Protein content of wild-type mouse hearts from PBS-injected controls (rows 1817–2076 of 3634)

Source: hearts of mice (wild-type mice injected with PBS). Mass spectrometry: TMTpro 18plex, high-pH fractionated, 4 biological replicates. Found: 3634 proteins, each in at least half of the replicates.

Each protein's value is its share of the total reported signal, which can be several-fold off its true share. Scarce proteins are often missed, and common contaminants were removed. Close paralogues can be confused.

{"rank": 1817, "gene_name": "Gm56451", "abundance (ppm)": 46}
{"rank": 1818, "gene_name": "Mrpl22", "abundance (ppm)": 46}
{"rank": 1819, "gene_name": "Birc6", "abundance (ppm)": 46}
{"rank": 1820, "gene_name": "Sars1", "abundance (ppm)": 46}
{"rank": 1821, "gene_name": "Prodh", "abundance (ppm)": 46}
{"rank": 1822, "gene_name": "Gpt", "abundance (ppm)": 46}
{"rank": 1823, "gene_name": "Mybphl", "abundance (ppm)": 46}
{"rank": 1824, "gene_name": "Lrba", "abundance (ppm)": 46}
{"rank": 1825, "gene_name": "Prep", "abundance (ppm)": 46}
{"rank": 1826, "gene_name": "Arvcf", "abundance (ppm)": 46}
{"rank": 1827, "gene_name": "Lypla2", "abundance (ppm)": 45}
{"rank": 1828, "gene_name": "Rock1", "abundance (ppm)": 45}
{"rank": 1829, "gene_name": "Krt19", "abundance (ppm)": 45}
{"rank": 1830, "gene_name": "Hmox2", "abundance (ppm)": 45}
{"rank": 1831, "gene_name": "Acp6", "abundance (ppm)": 45}
{"rank": 1832, "gene_name": "Oxa1l", "abundance (ppm)": 45}
{"rank": 1833, "gene_name": "Stub1", "abundance (ppm)": 45}
{"rank": 1834, "gene_name": "Sh3glb2", "abundance (ppm)": 45}
{"rank": 1835, "gene_name": "U2af1", "abundance (ppm)": 45}
{"rank": 1836, "gene_name": "Aldh9a1", "abundance (ppm)": 45}
{"rank": 1837, "gene_name": "Tamm41", "abundance (ppm)": 45}
{"rank": 1838, "gene_name": "Cab39l", "abundance (ppm)": 45}
{"rank": 1839, "gene_name": "Grhpr", "abundance (ppm)": 45}
{"rank": 1840, "gene_name": "Ciapin1", "abundance (ppm)": 45}
{"rank": 1841, "gene_name": "Cd38", "abundance (ppm)": 45}
{"rank": 1842, "gene_name": "Sh3bgrl", "abundance (ppm)": 45}
{"rank": 1843, "gene_name": "Cr1l", "abundance (ppm)": 45}
{"rank": 1844, "gene_name": "Nme3", "abundance (ppm)": 45}
{"rank": 1845, "gene_name": "Armc10", "abundance (ppm)": 44}
{"rank": 1846, "gene_name": "Emilin2", "abundance (ppm)": 44}
{"rank": 1847, "gene_name": "Kpna4", "abundance (ppm)": 44}
{"rank": 1848, "gene_name": "Yes1", "abundance (ppm)": 44}
{"rank": 1849, "gene_name": "Nploc4", "abundance (ppm)": 44}
{"rank": 1850, "gene_name": "Adsl", "abundance (ppm)": 44}
{"rank": 1851, "gene_name": "Mrps6", "abundance (ppm)": 44}
{"rank": 1852, "gene_name": "Lta4h", "abundance (ppm)": 44}
{"rank": 1853, "gene_name": "Alas1", "abundance (ppm)": 44}
{"rank": 1854, "gene_name": "Pgrmc1", "abundance (ppm)": 44}
{"rank": 1855, "gene_name": "Vps26a", "abundance (ppm)": 44}
{"rank": 1856, "gene_name": "Gucy1b1", "abundance (ppm)": 44}
{"rank": 1857, "gene_name": "Oxsm", "abundance (ppm)": 44}
{"rank": 1858, "gene_name": "Acly", "abundance (ppm)": 44}
{"rank": 1859, "gene_name": "Exoc5", "abundance (ppm)": 43}
{"rank": 1860, "gene_name": "Nfia", "abundance (ppm)": 43}
{"rank": 1861, "gene_name": "Ppp1r7", "abundance (ppm)": 43}
{"rank": 1862, "gene_name": "Gsk3a", "abundance (ppm)": 43}
{"rank": 1863, "gene_name": "Eloc", "abundance (ppm)": 43}
{"rank": 1864, "gene_name": "Anpep", "abundance (ppm)": 43}
{"rank": 1865, "gene_name": "Slc12a4", "abundance (ppm)": 43}
{"rank": 1866, "gene_name": "Ppp5c", "abundance (ppm)": 43}
{"rank": 1867, "gene_name": "Fastkd2", "abundance (ppm)": 43}
{"rank": 1868, "gene_name": "Usp15", "abundance (ppm)": 43}
{"rank": 1869, "gene_name": "Abcf3", "abundance (ppm)": 43}
{"rank": 1870, "gene_name": "Myh2", "abundance (ppm)": 43}
{"rank": 1871, "gene_name": "Tollip", "abundance (ppm)": 43}
{"rank": 1872, "gene_name": "Add3", "abundance (ppm)": 43}
{"rank": 1873, "gene_name": "Csrp1", "abundance (ppm)": 43}
{"rank": 1874, "gene_name": "Uba2", "abundance (ppm)": 43}
{"rank": 1875, "gene_name": "Pabpc1", "abundance (ppm)": 43}
{"rank": 1876, "gene_name": "Fkbp8", "abundance (ppm)": 43}
{"rank": 1877, "gene_name": "Ca1", "abundance (ppm)": 43}
{"rank": 1878, "gene_name": "Tom1l2", "abundance (ppm)": 43}
{"rank": 1879, "gene_name": "Styxl2", "abundance (ppm)": 43}
{"rank": 1880, "gene_name": "Slc25a24", "abundance (ppm)": 43}
{"rank": 1881, "gene_name": "Gpx1", "abundance (ppm)": 42}
{"rank": 1882, "gene_name": "Tmem126a", "abundance (ppm)": 42}
{"rank": 1883, "gene_name": "Vps4b", "abundance (ppm)": 42}
{"rank": 1884, "gene_name": "Ago2", "abundance (ppm)": 42}
{"rank": 1885, "gene_name": "Chordc1", "abundance (ppm)": 42}
{"rank": 1886, "gene_name": "Pdlim3", "abundance (ppm)": 42}
{"rank": 1887, "gene_name": "P4ha1", "abundance (ppm)": 42}
{"rank": 1888, "gene_name": "Gclm", "abundance (ppm)": 42}
{"rank": 1889, "gene_name": "Tmx2", "abundance (ppm)": 42}
{"rank": 1890, "gene_name": "Ppm1a", "abundance (ppm)": 42}
{"rank": 1891, "gene_name": "Gstm5", "abundance (ppm)": 42}
{"rank": 1892, "gene_name": "Exoc8", "abundance (ppm)": 42}
{"rank": 1893, "gene_name": "Isca1", "abundance (ppm)": 42}
{"rank": 1894, "gene_name": "Exoc4", "abundance (ppm)": 42}
{"rank": 1895, "gene_name": "Tnpo3", "abundance (ppm)": 42}
{"rank": 1896, "gene_name": "Tprg1l", "abundance (ppm)": 42}
{"rank": 1897, "gene_name": "Get3", "abundance (ppm)": 42}
{"rank": 1898, "gene_name": "Uchl3", "abundance (ppm)": 42}
{"rank": 1899, "gene_name": "Dnajb11", "abundance (ppm)": 42}
{"rank": 1900, "gene_name": "Dnpep", "abundance (ppm)": 42}
{"rank": 1901, "gene_name": "Mrpl21", "abundance (ppm)": 42}
{"rank": 1902, "gene_name": "Lamtor3", "abundance (ppm)": 42}
{"rank": 1903, "gene_name": "Homer1", "abundance (ppm)": 42}
{"rank": 1904, "gene_name": "Strap", "abundance (ppm)": 42}
{"rank": 1905, "gene_name": "Snrpd3", "abundance (ppm)": 42}
{"rank": 1906, "gene_name": "Lipe", "abundance (ppm)": 41}
{"rank": 1907, "gene_name": "Prpf3", "abundance (ppm)": 41}
{"rank": 1908, "gene_name": "Timm21", "abundance (ppm)": 41}
{"rank": 1909, "gene_name": "Hmgb3", "abundance (ppm)": 41}
{"rank": 1910, "gene_name": "Cops8", "abundance (ppm)": 41}
{"rank": 1911, "gene_name": "Sorbs3", "abundance (ppm)": 41}
{"rank": 1912, "gene_name": "Niban2", "abundance (ppm)": 41}
{"rank": 1913, "gene_name": "Chmp1a", "abundance (ppm)": 41}
{"rank": 1914, "gene_name": "Nap1l4", "abundance (ppm)": 41}
{"rank": 1915, "gene_name": "Timm8b", "abundance (ppm)": 41}
{"rank": 1916, "gene_name": "Golga3", "abundance (ppm)": 41}
{"rank": 1917, "gene_name": "Snrpa", "abundance (ppm)": 41}
{"rank": 1918, "gene_name": "Mrpl28", "abundance (ppm)": 41}
{"rank": 1919, "gene_name": "Rbm20", "abundance (ppm)": 41}
{"rank": 1920, "gene_name": "Prdx4", "abundance (ppm)": 41}
{"rank": 1921, "gene_name": "Septin11", "abundance (ppm)": 41}
{"rank": 1922, "gene_name": "Dctn4", "abundance (ppm)": 41}
{"rank": 1923, "gene_name": "Srsf2", "abundance (ppm)": 41}
{"rank": 1924, "gene_name": "Itm2b", "abundance (ppm)": 40}
{"rank": 1925, "gene_name": "Dpm1", "abundance (ppm)": 40}
{"rank": 1926, "gene_name": "Map2k3", "abundance (ppm)": 40}
{"rank": 1927, "gene_name": "Ucp3", "abundance (ppm)": 40}
{"rank": 1928, "gene_name": "Snw1", "abundance (ppm)": 40}
{"rank": 1929, "gene_name": "Gsr", "abundance (ppm)": 40}
{"rank": 1930, "gene_name": "Emc7", "abundance (ppm)": 40}
{"rank": 1931, "gene_name": "U2surp", "abundance (ppm)": 40}
{"rank": 1932, "gene_name": "Fubp1", "abundance (ppm)": 40}
{"rank": 1933, "gene_name": "Fbln2", "abundance (ppm)": 40}
{"rank": 1934, "gene_name": "Ca3", "abundance (ppm)": 40}
{"rank": 1935, "gene_name": "Phf5a", "abundance (ppm)": 40}
{"rank": 1936, "gene_name": "Eng", "abundance (ppm)": 40}
{"rank": 1937, "gene_name": "H3-5", "abundance (ppm)": 40}
{"rank": 1938, "gene_name": "Cmas", "abundance (ppm)": 40}
{"rank": 1939, "gene_name": "Celf1", "abundance (ppm)": 40}
{"rank": 1940, "gene_name": "Ptges3", "abundance (ppm)": 40}
{"rank": 1941, "gene_name": "Rbm39", "abundance (ppm)": 40}
{"rank": 1942, "gene_name": "Mrps25", "abundance (ppm)": 40}
{"rank": 1943, "gene_name": "Tppp3", "abundance (ppm)": 40}
{"rank": 1944, "gene_name": "Ppp2cb", "abundance (ppm)": 40}
{"rank": 1945, "gene_name": "Cd47", "abundance (ppm)": 40}
{"rank": 1946, "gene_name": "Lamp2", "abundance (ppm)": 40}
{"rank": 1947, "gene_name": "Tomm34", "abundance (ppm)": 40}
{"rank": 1948, "gene_name": "Rhog", "abundance (ppm)": 40}
{"rank": 1949, "gene_name": "Ufd1", "abundance (ppm)": 40}
{"rank": 1950, "gene_name": "Mien1", "abundance (ppm)": 40}
{"rank": 1951, "gene_name": "Coro1a", "abundance (ppm)": 40}
{"rank": 1952, "gene_name": "Vps35l", "abundance (ppm)": 39}
{"rank": 1953, "gene_name": "Sfxn3", "abundance (ppm)": 39}
{"rank": 1954, "gene_name": "Mipep", "abundance (ppm)": 39}
{"rank": 1955, "gene_name": "Pptc7", "abundance (ppm)": 39}
{"rank": 1956, "gene_name": "Mrpl40", "abundance (ppm)": 39}
{"rank": 1957, "gene_name": "Nek7", "abundance (ppm)": 39}
{"rank": 1958, "gene_name": "Dctn6", "abundance (ppm)": 39}
{"rank": 1959, "gene_name": "Tmem43", "abundance (ppm)": 39}
{"rank": 1960, "gene_name": "Slc25a1", "abundance (ppm)": 39}
{"rank": 1961, "gene_name": "Hnrnpul1", "abundance (ppm)": 39}
{"rank": 1962, "gene_name": "Aoc3", "abundance (ppm)": 39}
{"rank": 1963, "gene_name": "Snx1", "abundance (ppm)": 39}
{"rank": 1964, "gene_name": "Csnk2a1", "abundance (ppm)": 39}
{"rank": 1965, "gene_name": "Gstt1", "abundance (ppm)": 39}
{"rank": 1966, "gene_name": "Cfb", "abundance (ppm)": 39}
{"rank": 1967, "gene_name": "Dcakd", "abundance (ppm)": 39}
{"rank": 1968, "gene_name": "Ptgs1", "abundance (ppm)": 39}
{"rank": 1969, "gene_name": "Mpv17", "abundance (ppm)": 39}
{"rank": 1970, "gene_name": "Vps28", "abundance (ppm)": 39}
{"rank": 1971, "gene_name": "Chchd4", "abundance (ppm)": 39}
{"rank": 1972, "gene_name": "Acp1", "abundance (ppm)": 39}
{"rank": 1973, "gene_name": "Dnaja1", "abundance (ppm)": 39}
{"rank": 1974, "gene_name": "Map1b", "abundance (ppm)": 39}
{"rank": 1975, "gene_name": "Usp10", "abundance (ppm)": 39}
{"rank": 1976, "gene_name": "Mrps34", "abundance (ppm)": 39}
{"rank": 1977, "gene_name": "Gpc4", "abundance (ppm)": 38}
{"rank": 1978, "gene_name": "Sord", "abundance (ppm)": 38}
{"rank": 1979, "gene_name": "Ubap2l", "abundance (ppm)": 38}
{"rank": 1980, "gene_name": "Stx4", "abundance (ppm)": 38}
{"rank": 1981, "gene_name": "Timm17b", "abundance (ppm)": 38}
{"rank": 1982, "gene_name": "Prkg1", "abundance (ppm)": 38}
{"rank": 1983, "gene_name": "Stt3b", "abundance (ppm)": 38}
{"rank": 1984, "gene_name": "Mettl7a1", "abundance (ppm)": 38}
{"rank": 1985, "gene_name": "Jph1", "abundance (ppm)": 38}
{"rank": 1986, "gene_name": "Ppcs", "abundance (ppm)": 38}
{"rank": 1987, "gene_name": "Bpnt1", "abundance (ppm)": 38}
{"rank": 1988, "gene_name": "Capg", "abundance (ppm)": 38}
{"rank": 1989, "gene_name": "Mrpl24", "abundance (ppm)": 38}
{"rank": 1990, "gene_name": "Ptma", "abundance (ppm)": 38}
{"rank": 1991, "gene_name": "Rpl38", "abundance (ppm)": 38}
{"rank": 1992, "gene_name": "Arl8b", "abundance (ppm)": 38}
{"rank": 1993, "gene_name": "Mavs", "abundance (ppm)": 38}
{"rank": 1994, "gene_name": "Ap3d1", "abundance (ppm)": 38}
{"rank": 1995, "gene_name": "Rmdn3", "abundance (ppm)": 38}
{"rank": 1996, "gene_name": "Tacc2", "abundance (ppm)": 37}
{"rank": 1997, "gene_name": "Oplah", "abundance (ppm)": 37}
{"rank": 1998, "gene_name": "Tmem109", "abundance (ppm)": 37}
{"rank": 1999, "gene_name": "Ifi47", "abundance (ppm)": 37}
{"rank": 2000, "gene_name": "Eef1e1", "abundance (ppm)": 37}
{"rank": 2001, "gene_name": "Lamtor1", "abundance (ppm)": 37}
{"rank": 2002, "gene_name": "Tsn", "abundance (ppm)": 37}
{"rank": 2003, "gene_name": "Nudt8", "abundance (ppm)": 37}
{"rank": 2004, "gene_name": "Tubb2a", "abundance (ppm)": 37}
{"rank": 2005, "gene_name": "Psmb1", "abundance (ppm)": 37}
{"rank": 2006, "gene_name": "Tapbp", "abundance (ppm)": 37}
{"rank": 2007, "gene_name": "Prpf40a", "abundance (ppm)": 37}
{"rank": 2008, "gene_name": "Iigp1", "abundance (ppm)": 37}
{"rank": 2009, "gene_name": "Nub1", "abundance (ppm)": 37}
{"rank": 2010, "gene_name": "Spcs2", "abundance (ppm)": 37}
{"rank": 2011, "gene_name": "Nrp1", "abundance (ppm)": 37}
{"rank": 2012, "gene_name": "Pex19", "abundance (ppm)": 37}
{"rank": 2013, "gene_name": "Rab5b", "abundance (ppm)": 37}
{"rank": 2014, "gene_name": "Akr1a1", "abundance (ppm)": 37}
{"rank": 2015, "gene_name": "Gp5", "abundance (ppm)": 37}
{"rank": 2016, "gene_name": "Slc25a35", "abundance (ppm)": 37}
{"rank": 2017, "gene_name": "Wbp2", "abundance (ppm)": 36}
{"rank": 2018, "gene_name": "Dut", "abundance (ppm)": 36}
{"rank": 2019, "gene_name": "Plin1", "abundance (ppm)": 36}
{"rank": 2020, "gene_name": "Asah1", "abundance (ppm)": 36}
{"rank": 2021, "gene_name": "Cpe", "abundance (ppm)": 36}
{"rank": 2022, "gene_name": "Tmx3", "abundance (ppm)": 36}
{"rank": 2023, "gene_name": "Mcee", "abundance (ppm)": 36}
{"rank": 2024, "gene_name": "Efemp1", "abundance (ppm)": 36}
{"rank": 2025, "gene_name": "Acbd5", "abundance (ppm)": 36}
{"rank": 2026, "gene_name": "Hdgf", "abundance (ppm)": 36}
{"rank": 2027, "gene_name": "Rhot2", "abundance (ppm)": 36}
{"rank": 2028, "gene_name": "Mapk3", "abundance (ppm)": 36}
{"rank": 2029, "gene_name": "Edc4", "abundance (ppm)": 36}
{"rank": 2030, "gene_name": "Ndufaf7", "abundance (ppm)": 36}
{"rank": 2031, "gene_name": "Acsl6", "abundance (ppm)": 36}
{"rank": 2032, "gene_name": "Nup133", "abundance (ppm)": 36}
{"rank": 2033, "gene_name": "Itih2", "abundance (ppm)": 36}
{"rank": 2034, "gene_name": "Ssr1", "abundance (ppm)": 36}
{"rank": 2035, "gene_name": "Tiprl", "abundance (ppm)": 36}
{"rank": 2036, "gene_name": "Otulin", "abundance (ppm)": 36}
{"rank": 2037, "gene_name": "Mtap", "abundance (ppm)": 36}
{"rank": 2038, "gene_name": "Xdh", "abundance (ppm)": 36}
{"rank": 2039, "gene_name": "Ccdc22", "abundance (ppm)": 36}
{"rank": 2040, "gene_name": "Grb14", "abundance (ppm)": 36}
{"rank": 2041, "gene_name": "Agps", "abundance (ppm)": 36}
{"rank": 2042, "gene_name": "Cpq", "abundance (ppm)": 36}
{"rank": 2043, "gene_name": "Kpna3", "abundance (ppm)": 36}
{"rank": 2044, "gene_name": "Pnn", "abundance (ppm)": 36}
{"rank": 2045, "gene_name": "Eif4e3", "abundance (ppm)": 36}
{"rank": 2046, "gene_name": "Tgoln1", "abundance (ppm)": 35}
{"rank": 2047, "gene_name": "Ppp6c", "abundance (ppm)": 35}
{"rank": 2048, "gene_name": "Samhd1", "abundance (ppm)": 35}
{"rank": 2049, "gene_name": "Emc8", "abundance (ppm)": 35}
{"rank": 2050, "gene_name": "Osbpl8", "abundance (ppm)": 35}
{"rank": 2051, "gene_name": "Chmp2a", "abundance (ppm)": 35}
{"rank": 2052, "gene_name": "Pon3", "abundance (ppm)": 35}
{"rank": 2053, "gene_name": "Zyx", "abundance (ppm)": 35}
{"rank": 2054, "gene_name": "Bicd2", "abundance (ppm)": 35}
{"rank": 2055, "gene_name": "Fmo5", "abundance (ppm)": 35}
{"rank": 2056, "gene_name": "Mtnd1", "abundance (ppm)": 35}
{"rank": 2057, "gene_name": "Gbp9", "abundance (ppm)": 35}
{"rank": 2058, "gene_name": "Arf6", "abundance (ppm)": 35}
{"rank": 2059, "gene_name": "Timm29", "abundance (ppm)": 35}
{"rank": 2060, "gene_name": "Ube2d2", "abundance (ppm)": 35}
{"rank": 2061, "gene_name": "Nudt19", "abundance (ppm)": 35}
{"rank": 2062, "gene_name": "Nos3", "abundance (ppm)": 35}
{"rank": 2063, "gene_name": "Galk1", "abundance (ppm)": 35}
{"rank": 2064, "gene_name": "Mapt", "abundance (ppm)": 35}
{"rank": 2065, "gene_name": "Drg1", "abundance (ppm)": 35}
{"rank": 2066, "gene_name": "Nup98", "abundance (ppm)": 35}
{"rank": 2067, "gene_name": "Ide", "abundance (ppm)": 35}
{"rank": 2068, "gene_name": "Mmrn2", "abundance (ppm)": 35}
{"rank": 2069, "gene_name": "F2", "abundance (ppm)": 35}
{"rank": 2070, "gene_name": "Fkbp1a", "abundance (ppm)": 35}
{"rank": 2071, "gene_name": "Ssr4", "abundance (ppm)": 35}
{"rank": 2072, "gene_name": "Fmnl3", "abundance (ppm)": 35}
{"rank": 2073, "gene_name": "Diaph2", "abundance (ppm)": 35}
{"rank": 2074, "gene_name": "Sgta", "abundance (ppm)": 35}
{"rank": 2075, "gene_name": "Mrpl46", "abundance (ppm)": 35}
{"rank": 2076, "gene_name": "Cox17", "abundance (ppm)": 34}